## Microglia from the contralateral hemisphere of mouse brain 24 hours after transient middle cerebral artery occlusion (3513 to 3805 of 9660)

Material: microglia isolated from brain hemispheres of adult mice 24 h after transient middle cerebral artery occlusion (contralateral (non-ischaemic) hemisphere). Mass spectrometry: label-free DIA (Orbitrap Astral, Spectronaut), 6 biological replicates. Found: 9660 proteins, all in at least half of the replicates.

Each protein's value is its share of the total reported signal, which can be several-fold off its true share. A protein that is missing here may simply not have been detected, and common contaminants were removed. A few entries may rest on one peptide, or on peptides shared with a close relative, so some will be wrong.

rank	gene name	description	abundance (ppm)
3513	Ing4	Inhibitor of growth protein 4	28
3514	Sox13	Transcription factor SOX-13	28
3515	Zmiz1	Zinc finger MIZ domain-containing protein 1	28
3516	Bcl7c	B-cell CLL/lymphoma 7 protein family member C	28
3517	Lima1	LIM domain and actin-binding protein 1	28
3518	Tmem167a	Protein kish-A	28
3519	C1qtnf3	Complement C1q tumor necrosis factor-related protein 3	28
3520	Gla	Alpha-galactosidase A	28
3521	Gsta2	Glutathione S-transferase A2	28
3522	Cul4b	Cullin-4B	28
3523	Tlk2	Serine/threonine-protein kinase tousled-like 2	28
3524	Pus1	Pseudouridylate synthase 1 homolog	28
3525	Hirip3	HIRA-interacting protein 3	28
3526	Lgsn	Lengsin	28
3527	Zmym2	Zinc finger MYM-type protein 2	28
3528	Pwp1	Periodic tryptophan protein 1 homolog	28
3529	Tmcc1	Transmembrane and coiled-coil domains protein 1	28
3530	Ank2	Ankyrin-2	28
3531	Apob	Apolipoprotein B-100	28
3532	Zc3h14	Zinc finger CCCH domain-containing protein 14	28
3533	Vkorc1	Vitamin K epoxide reductase complex subunit 1	28
3534	Dock8	Dedicator of cytokinesis protein 8	28
3535	Ncor2	Nuclear receptor corepressor 2	28
3536	Cisd2	CDGSH iron-sulfur domain-containing protein 2	28
3537	Rad1	Cell cycle checkpoint protein RAD1	28
3538	Thtpa	Thiamine-triphosphatase	28
3539	Nxt2	NTF2-related export protein 2	28
3540	Slc6a8	Sodium- and chloride-dependent creatine transporter 1	28
3541	Mafb	Transcription factor MafB	28
3542	Faim	Fas apoptotic inhibitory molecule 1	28
3543	Dag1	Dystroglycan 1	28
3544	Irak1	Interleukin-1 receptor-associated kinase 1	28
3545	Rabggtb	Geranylgeranyl transferase type-2 subunit beta	28
3546	Tbk1	Serine/threonine-protein kinase TBK1	28
3547	Exosc7	Exosome complex exonuclease RRP42	28
3548	Plcd1	1-phosphatidylinositol 4,5-bisphosphate phosphodiesterase delta-1	28
3549	Ncan	Neurocan core protein	28
3550	Cux1	Homeobox protein cut-like 1	28
3551	Abcd3	ATP-binding cassette sub-family D member 3	28
3552	Ap3s1	AP-3 complex subunit sigma-1	28
3553	Acsl4	Long-chain-fatty-acid--CoA ligase 4	28
3554	Larp4b	La-related protein 4B	28
3555	Q8WUR0	Protein C19orf12 homolog	28
3556	Slc45a1	Proton-associated sugar transporter A	28
3557	Pecam1	Platelet endothelial cell adhesion molecule	28
3558	Dctn6	Dynactin subunit 6	28
3559	Ube2h	Ubiquitin-conjugating enzyme E2 H	28
3560	Ap3d1	AP-3 complex subunit delta-1	28
3561	Clp1	Polyribonucleotide 5'-hydroxyl-kinase Clp1	28
3562	Mcee	Methylmalonyl-CoA epimerase, mitochondrial	28
3563	Galnt1	Polypeptide N-acetylgalactosaminyltransferase 1	28
3564	Ndufa11	NADH dehydrogenase [ubiquinone] 1 alpha subcomplex subunit 11	28
3565	Slc25a10	Mitochondrial dicarboxylate carrier	28
3566	Mboat7	Membrane-bound acylglycerophosphatidylinositol O-acyltransferase MBOAT7	28
3567	Rap2c	Ras-related protein Rap-2c	28
3568	Stard10	START domain-containing protein 10	28
3569	Osbp	Oxysterol-binding protein 1	28
3570	Parvb	Beta-parvin	28
3571	Tox4	TOX high mobility group box family member 4	27
3572	Fgb	Fibrinogen beta chain	27
3573	Cadm1	Cell adhesion molecule 1	27
3574	Gmeb1	Glucocorticoid modulatory element-binding protein 1	27
3575	Nup50	Nuclear pore complex protein Nup50	27
3576	Ppp6r3	Serine/threonine-protein phosphatase 6 regulatory subunit 3	27
3577	Plp2	Proteolipid protein 2	27
3578	Hddc2	5'-deoxynucleotidase HDDC2	27
3579	Tbl2	Transducin beta-like protein 2	27
3580	Mtnd5	NADH-ubiquinone oxidoreductase chain 5	27
3581	Fchsd2	F-BAR and double SH3 domains protein 2	27
3582	Eif4ebp1	Eukaryotic translation initiation factor 4E-binding protein 1	27
3583	Dnajb1	DnaJ homolog subfamily B member 1	27
3584	Trappc12	Trafficking protein particle complex subunit 12	27
3585	Ptrh2	Peptidyl-tRNA hydrolase 2, mitochondrial	27
3586	Utp6	U3 small nucleolar RNA-associated protein 6 homolog	27
3587	Sugp1	SURP and G-patch domain-containing protein 1	27
3588	Xab2	Pre-mRNA-splicing factor SYF1	27
3589	Cbx8	Chromobox protein homolog 8	27
3590	Junb	Transcription factor JunB	27
3591	Foxj3	Forkhead box protein J3	27
3592	Dynlt3	Dynein light chain Tctex-type 3	27
3593	Taf5	Transcription initiation factor TFIID subunit 5	27
3594	Triap1	TP53-regulated inhibitor of apoptosis 1	27
3595	Kri1	Protein KRI1 homolog	27
3596	Fbxo22	F-box only protein 22	27
3597	Stx8	Syntaxin-8	27
3598	Slc12a4	Solute carrier family 12 member 4	27
3599	Ascc1	Activating signal cointegrator 1 complex subunit 1	27
3600	Gstm7	Glutathione S-transferase Mu 7	27
3601	Uba6	Ubiquitin-like modifier-activating enzyme 6	27
3602	Nmi	N-myc-interactor	27
3603	Cx3cr1	CX3C chemokine receptor 1	27
3604	Fbxo30	F-box only protein 30	27
3605	Nek9	Serine/threonine-protein kinase Nek9	27
3606	Wdr7	WD repeat-containing protein 7	27
3607	Chd8	Chromodomain-helicase-DNA-binding protein 8	27
3608	Crebbp	Histone lysine acetyltransferase CREBBP	27
3609	Abraxas2	BRISC complex subunit Abraxas 2	27
3610	Lats1	Serine/threonine-protein kinase LATS1	27
3611	Rwdd1	RWD domain-containing protein 1	27
3612	Dock6	Dedicator of cytokinesis protein 6	27
3613	Themis2	Protein THEMIS2	27
3614	Hikeshi	Protein Hikeshi	27
3615	Rttn	Rotatin	27
3616	Igfbp4	Insulin-like growth factor-binding protein 4	27
3617	Bcl2l1	Bcl-2-like protein 1	27
3618	Cdh13	Cadherin-13	27
3619	Guk1	Guanylate kinase	27
3620	Mpdu1	Mannose-P-dolichol utilization defect 1 protein	27
3621	Clasp2	CLIP-associating protein 2	27
3622	Mark2	Serine/threonine-protein kinase MARK2	27
3623	Nipbl	Nipped-B-like protein	27
3624	Q80WR5	UPF0688 protein C1orf174 homolog	27
3625	Mvb12a	Multivesicular body subunit 12A	27
3626	Cpe	Carboxypeptidase E	27
3627	Rabggta	Geranylgeranyl transferase type-2 subunit alpha	27
3628	Aqr	RNA helicase aquarius	27
3629	Las1l	Ribosomal biogenesis protein LAS1L	27
3630	Tfpt	TCF3 fusion partner homolog	27
3631	Znf316	Zinc finger protein 316	27
3632	Dctn5	Dynactin subunit 5	27
3633	Cmtm7	CKLF-like MARVEL transmembrane domain-containing protein 7	27
3634	Slc9a9	Sodium/hydrogen exchanger 9	27
3635	Lpp	Lipoma-preferred partner homolog	27
3636	Apod	Apolipoprotein D	27
3637	Tubg1	Tubulin gamma-1 chain	26
3638	Kctd10	BTB/POZ domain-containing adapter for CUL3-mediated RhoA degradation protein 3	26
3639	Arfgap1	ADP-ribosylation factor GTPase-activating protein 1	26
3640	Tmem106b	Transmembrane protein 106B	26
3641	Gmds	GDP-mannose 4,6 dehydratase	26
3642	Bpifb9a	Vomeromodulin	26
3643	Nol11	Nucleolar protein 11	26
3644	Ldah	Lipid droplet-associated hydrolase	26
3645	Wwp1	NEDD4-like E3 ubiquitin-protein ligase WWP1	26
3646	C1d	Nuclear nucleic acid-binding protein C1D	26
3647	Bri3bp	BRI3-binding protein	26
3648	Sbspon	Somatomedin-B and thrombospondin type-1 domain-containing protein	26
3649	Sco1	Protein SCO1 homolog, mitochondrial	26
3650	Nufip1	FMR1-interacting protein NUFIP1	26
3651	Ndufaf4	NADH dehydrogenase [ubiquinone] 1 alpha subcomplex assembly factor 4	26
3652	Parl	Presenilin-associated rhomboid-like protein, mitochondrial	26
3653	Sowahc	Ankyrin repeat domain-containing protein SOWAHC	26
3654	Itprid2	Protein ITPRID2	26
3655	Alg2	Alpha-1,3/1,6-mannosyltransferase ALG2	26
3656	Tomm22	Mitochondrial import receptor subunit TOM22 homolog	26
3657	Xpnpep3	Xaa-Pro aminopeptidase 3	26
3658	Sms	Spermine synthase	26
3659	Faf2	FAS-associated factor 2	26
3660	Cavin3	Caveolae-associated protein 3	26
3661	Akap12	A-kinase anchor protein 12	26
3662	Med28	Mediator of RNA polymerase II transcription subunit 28	26
3663	Setd3	Actin-histidine N-methyltransferase	26
3664	Iars1	Isoleucine--tRNA ligase, cytoplasmic	26
3665	Pigq	Phosphatidylinositol N-acetylglucosaminyltransferase subunit Q	26
3666	Exog	Nuclease EXOG, mitochondrial	26
3667	Lrba	Lipopolysaccharide-responsive and beige-like anchor protein	26
3668	Hps5	BLOC-2 complex member HPS5	26
3669	Tpcn1	Two pore calcium channel protein 1	26
3670	Ciao1	Probable cytosolic iron-sulfur protein assembly protein CIAO1	26
3671	Tbc1d9b	TBC1 domain family member 9B	26
3672	Wiz	Protein Wiz	26
3673	Tacc3	Transforming acidic coiled-coil-containing protein 3	26
3674	Stxbp3	Syntaxin-binding protein 3	26
3675	Ddx41	Probable ATP-dependent RNA helicase DDX41	26
3676	Ddc	Aromatic-L-amino-acid decarboxylase	26
3677	Slco1a4	Solute carrier organic anion transporter family member 1A4	26
3678	L2hgdh	L-2-hydroxyglutarate dehydrogenase, mitochondrial	26
3679	Saal1	Protein SAAL1	26
3680	Tmem258	Dolichyl-diphosphooligosaccharide--protein glycosyltransferase subunit TMEM258	26
3681	Ccnk	Cyclin-K	26
3682	Mrps23	Small ribosomal subunit protein mS23	26
3683	Ide	Insulin-degrading enzyme	26
3684	Phf6	PHD finger protein 6	26
3685	Fos	Protein c-Fos	26
3686	Tmem256	Transmembrane protein 256	26
3687	Plekha6	Pleckstrin homology domain-containing family A member 6	26
3688	Rbm5	RNA-binding protein 5	26
3689	Celsr3	Cadherin EGF LAG seven-pass G-type receptor 3	26
3690	Pdlim3	PDZ and LIM domain protein 3	26
3691	Itfg1	T-cell immunomodulatory protein	26
3692	Bax	Apoptosis regulator BAX	26
3693	Polr2j	DNA-directed RNA polymerase II subunit RPB11	26
3694	Tmed3	Transmembrane emp24 domain-containing protein 3	26
3695	Myo1f	Unconventional myosin-If	26
3696	Pbxip1	Pre-B-cell leukemia transcription factor-interacting protein 1	26
3697	Fundc2	FUN14 domain-containing protein 2	26
3698	Wdfy2	WD repeat and FYVE domain-containing protein 2	26
3699	Rnf2	E3 ubiquitin-protein ligase RING2	26
3700	Abca1	Phospholipid-transporting ATPase ABCA1	26
3701	Wasl	Actin nucleation-promoting factor WASL	26
3702	Tank	TRAF family member-associated NF-kappa-B activator	26
3703	Mrpl13	Large ribosomal subunit protein uL13m	26
3704	Fes	Tyrosine-protein kinase Fes/Fps	26
3705	Dmap1	DNA methyltransferase 1-associated protein 1	26
3706	Pdxdc1	Pyridoxal-dependent decarboxylase domain-containing protein 1	26
3707	Acss3	Acyl-CoA synthetase short-chain family member 3, mitochondrial	26
3708	Isoc2a	Isochorismatase domain-containing protein 2A	26
3709	Ube2q2	Ubiquitin-conjugating enzyme E2 Q2	26
3710	Baiap2l1	BAR/IMD domain-containing adapter protein 2-like 1	26
3711	Cog4	Conserved oligomeric Golgi complex subunit 4	26
3712	Mypn	Myopalladin	26
3713	Chd1	Chromodomain-helicase-DNA-binding protein 1	26
3714	Coa6	Cytochrome c oxidase assembly factor 6 homolog	26
3715	Tlr7	Toll-like receptor 7	26
3716	Cd84	SLAM family member 5	26
3717	Mavs	Mitochondrial antiviral-signaling protein	26
3718	Rpap1	RNA polymerase II-associated protein 1	26
3719	Spg21	Maspardin	26
3720	Q80X32	UPF0461 protein C5orf24 homolog	26
3721	Cdc40	Pre-mRNA-processing factor 17	25
3722	Smarcd3	SWI/SNF-related matrix-associated actin-dependent regulator of chromatin subfamily D member 3	25
3723	Kdm3a	Lysine-specific demethylase 3A	25
3724	Ppie	Peptidyl-prolyl cis-trans isomerase E	25
3725	Bckdhb	2-oxoisovalerate dehydrogenase subunit beta, mitochondrial	25
3726	Commd5	COMM domain-containing protein 5	25
3727	Exoc3	Exocyst complex component 3	25
3728	Wdr11	WD repeat-containing protein 11	25
3729	Mpp2	MAGUK p55 subfamily member 2	25
3730	Pls1	Plastin-1	25
3731	Poglut1	Protein O-glucosyltransferase 1	25
3732	Patz1	POZ (BTB) and AT hook-containing zinc finger 1	25
3733	Rcc1l	RCC1-like G exchanging factor-like protein	25
3734	Pole4	DNA polymerase epsilon subunit 4	25
3735	Gtf2a1	Transcription initiation factor IIA subunit 1	25
3736	Wdr18	WD repeat-containing protein 18	25
3737	Numbl	Numb-like protein	25
3738	Exosc10	Exosome complex component 10	25
3739	Sppl2a	Signal peptide peptidase-like 2A	25
3740	Dnajc2	DnaJ homolog subfamily C member 2	25
3741	Thap1	THAP domain-containing protein 1	25
3742	Elf2	ETS-related transcription factor Elf-2	25
3743	Oga	Protein O-GlcNAcase	25
3744	Erlec1	Endoplasmic reticulum lectin 1	25
3745	Med15	Mediator of RNA polymerase II transcription subunit 15	25
3746	Chd7	Chromodomain-helicase-DNA-binding protein 7	25
3747	Mgst1	Microsomal glutathione S-transferase 1	25
3748	Stau1	Double-stranded RNA-binding protein Staufen homolog 1	25
3749	Gbp5	Guanylate-binding protein 5	25
3750	Tk2	Thymidine kinase 2, mitochondrial	25
3751	Shmt1	Serine hydroxymethyltransferase, cytosolic	25
3752	Nrbp1	Nuclear receptor-binding protein	25
3753	Dnajc24	DnaJ homolog subfamily C member 24	25
3754	Rbm28	RNA-binding protein 28	25
3755	Cox20	Cytochrome c oxidase assembly protein COX20, mitochondrial	25
3756	Tmem35a	Novel acetylcholine receptor chaperone	25
3757	Cnpy4	Protein canopy homolog 4	25
3758	Myo1d	Unconventional myosin-Id	25
3759	Cpd	Carboxypeptidase D	25
3760	Ovca2	Esterase OVCA2	25
3761	Cdkn2c	Cyclin-dependent kinase 4 inhibitor C	25
3762	Eed	Polycomb protein EED	25
3763	Dpysl5	Dihydropyrimidinase-related protein 5	25
3764	Nudt9	ADP-ribose pyrophosphatase, mitochondrial	25
3765	Mon2	Protein MON2 homolog	25
3766	Hpf1	Histone PARylation factor 1	25
3767	Washc3	WASH complex subunit 3	25
3768	Slirp	SRA stem-loop-interacting RNA-binding protein, mitochondrial	25
3769	Pcyt2	Ethanolamine-phosphate cytidylyltransferase	25
3770	Plxnd1	Plexin-D1	25
3771	Aass	Alpha-aminoadipic semialdehyde synthase, mitochondrial	25
3772	Creld1	Protein disulfide isomerase Creld1	25
3773	Clcn4	H(+)/Cl(-) exchange transporter 4	25
3774	Fra10ac1	Protein FRA10AC1 homolog	25
3775	Pard3	Partitioning defective 3 homolog	25
3776	Vps51	Vacuolar protein sorting-associated protein 51 homolog	25
3777	Taf9b	Transcription initiation factor TFIID subunit 9B	25
3778	Sts	Steryl-sulfatase	25
3779	Tns3	Tensin-3	25
3780	Chordc1	Cysteine and histidine-rich domain-containing protein 1	25
3781	Tgoln1	Trans-Golgi network integral membrane protein 1	25
3782	Irf2	Interferon regulatory factor 2	25
3783	St3gal6	Type 2 lactosamine alpha-2,3-sialyltransferase	25
3784	Pak1	Serine/threonine-protein kinase PAK 1	25
3785	Jpt1	Jupiter microtubule associated homolog 1	25
3786	Vps16	Vacuolar protein sorting-associated protein 16 homolog	25
3787	Sap30bp	SAP30-binding protein	25
3788	Serinc1	Serine incorporator 1	25
3789	Armc1	Armadillo repeat-containing protein 1	25
3790	Sympk	Symplekin	25
3791	Trim33	E3 ubiquitin-protein ligase TRIM33	25
3792	Rbpj	Recombining binding protein suppressor of hairless	25
3793	Acbd5	Acyl-CoA-binding domain-containing protein 5	25
3794	Psmd10	26S proteasome non-ATPase regulatory subunit 10	25
3795	Lman2l	VIP36-like protein	25
3796	Yme1l1	ATP-dependent zinc metalloprotease YME1L1	25
3797	Lmbrd1	Lysosomal cobalamin transport escort protein LMBD1	25
3798	Otud6b	Deubiquitinase OTUD6B	25
3799	Hm13	Signal peptide peptidase	25
3800	Plcb3	1-phosphatidylinositol 4,5-bisphosphate phosphodiesterase beta-3	25
3801	Atp2c1	Calcium-transporting ATPase type 2C member 1	25
3802	S100b	Protein S100-B	25
3803	Mcat	Malonyl-CoA-acyl carrier protein transacylase, mitochondrial	25
3804	Kmt2c	Histone-lysine N-methyltransferase 2C	25
3805	Igtp	Immunity-related GTPase family M protein 3	25